== dppA11 (ABC-type transport system periplasmic substrate-binding protein (probable substrate dipeptide/oligopeptide) in Haloferax volcanii ==

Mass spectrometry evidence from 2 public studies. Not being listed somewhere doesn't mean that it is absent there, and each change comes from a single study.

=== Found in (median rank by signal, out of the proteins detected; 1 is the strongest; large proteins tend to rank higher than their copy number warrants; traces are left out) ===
cultured cells  rank 360 of 2200 (1 study)

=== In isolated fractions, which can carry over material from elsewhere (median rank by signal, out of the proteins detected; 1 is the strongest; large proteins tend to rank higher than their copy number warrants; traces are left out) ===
cultured cells, soluble fraction  rank 190 of 2200 (1 study)
cultured cells, membranes  rank 310 of 2200 (1 study)